Bace1 – Beta-secretase 1 in Mus musculus

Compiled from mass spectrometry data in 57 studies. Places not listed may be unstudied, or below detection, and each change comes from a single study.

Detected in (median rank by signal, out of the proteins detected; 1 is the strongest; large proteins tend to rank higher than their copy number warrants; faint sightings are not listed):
cerebrospinal fluid [#970 of 1800 (1 study)]
podocytes [#2800 of 7400 (1 study)]
cortex [#2700 of 6700 (1 study)]
hematopoietic progenitor cells [#3100 of 6600 (1 study)]
prefrontal cortex [#3100 of 6200 (1 study)]
cortical neurons [#3200 of 6500 (4 studies, 1400 to 3700)]
hippocampal neurons [#3500 of 7300 (2 studies, 3000 to 4000)]
hippocampus [#3800 of 6800 (7 studies, 2800 to 4200)]
hypothalamus [#3700 of 6300 (3 studies, 3600 to 4300)]
primary neurons [#4600 of 9200 (1 study)]
brain [#4100 of 6900 (13 studies, middle half 3200 to 4700)]
cerebral cortex [#4300 of 7000 (5 studies, 3100 to 5000)]
cerebellum [#4400 of 7000 (2 studies, 4100 to 4600)]
thalamus [#5000 of 8800 (1 study)]
MIN6 cells [#4900 of 8300 (1 study)]
embryonic fibroblasts [#4300 of 6400 (5 studies, 1700 to 5300)]
kidney glomerulus [#5300 of 8800 (1 study)]
pancreatic cancer cells [#4800 of 7100 (1 study)]
striatum [#5200 of 8300 (2 studies, 5000 to 5400)]
hepatoma cells [#5800 of 8600 (1 study)]

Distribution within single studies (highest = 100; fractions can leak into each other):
brain 100, liver 27, kidney 25
fractions of 4T1 cells: motile vesicles 100, blebbisomes 28, 2800 g pellet 25, small extracellular vesicles 18, down to large extracellular vesicles 9

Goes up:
trametinib plus nintedanib (3 days) vs untreated — secreted proteins in concentrated culture supernatant of mouse 9091 pancreatic cancer cells — 2.3x (n=3)
trametinib plus nintedanib (7 days) vs untreated — secreted proteins in concentrated culture supernatant of mouse 9091 pancreatic cancer cells — 2.7x (n=3)
CYLD-deficient vs wild-type, day 3 of reprogramming — mouse embryonic fibroblasts and early iPSC colonies during reprogramming with Yamanaka factors — 2x (n=3)
32 °C vs 37 °C, both in 350 mOsm/l medium — quiescent primary lung fibroblasts from mice, grown to confluence in culture — 1.4x (n=2)

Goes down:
4 weeks vs 1 week of age — brain of C57BL/6J mice — 1.9x (n=9)
day 3 vs day 0 of reprogramming, wild-type — mouse embryonic fibroblasts and early iPSC colonies during reprogramming with Yamanaka factors — 2.3x (n=3)
day 3 vs day 0 of reprogramming, CYLD-deficient — mouse embryonic fibroblasts and early iPSC colonies during reprogramming with Yamanaka factors — 1.5x (n=3)

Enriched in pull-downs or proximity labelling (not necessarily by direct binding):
LysoTag lysosome IP vs mock IP, wild-type VPS35 — anti-HA pull-downs from immortalized mouse embryonic fibroblasts — 8.9x (n=6)
LysoTag lysosome IP vs mock IP — anti-HA pull-downs from homozygous VPS35 D620N knock-in mouse embryonic fibroblasts — 6.6x (n=6)
PSD95 intrabody-TurboID vs control TurboID, AppNL-G-F mice, 1 month — biotinylated proteins captured from hippocampal CA1 pyramidal neurons of mice — quantified only in APP 1m PSD95 (n=4)

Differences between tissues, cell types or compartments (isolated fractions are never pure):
MoVes vs small EVs — extracellular vesicles from mouse 4T1 breast cancer cells — 6.3x higher (n=3)
MoVes vs large EVs — extracellular vesicles from mouse 4T1 breast cancer cells — 9.7x higher (n=3)
brain capillary fraction vs whole brain lysate — Mus musculus — 2.1x lower (n=4)
dorsal spinal cord vs dorsal root ganglia — Mus musculus — 2.1x higher (n=6)
kidney vs brain — Mus musculus — 4.1x lower (n=2)
liver vs brain — Mus musculus — 3.7x lower (n=2)

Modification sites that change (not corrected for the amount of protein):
S498 phosphorylation (P56818): full-length Fgfr2 overexpression vs GFP — mouse NMuMG mammary epithelial cells stably expressing the indicated construct — 1.8x higher (n=4)
S498 phosphorylation (P56818): Fgfr2 lacking exon 18 overexpression vs GFP — mouse NMuMG mammary epithelial cells stably expressing the indicated construct — 3.4x higher (n=4)
S498 phosphorylation (P56818): Fgfr2 lacking exon 18 vs full-length Fgfr2 — mouse NMuMG mammary epithelial cells stably expressing the indicated construct — 1.8x higher (n=4)
S498 phosphorylation (P56818): Fgfr2 lacking exon 18 fused to Bicc1 vs full-length Fgfr2 fused to Bicc1 — mouse NMuMG mammary epithelial cells stably expressing the indicated construct — 2.3x higher (n=3)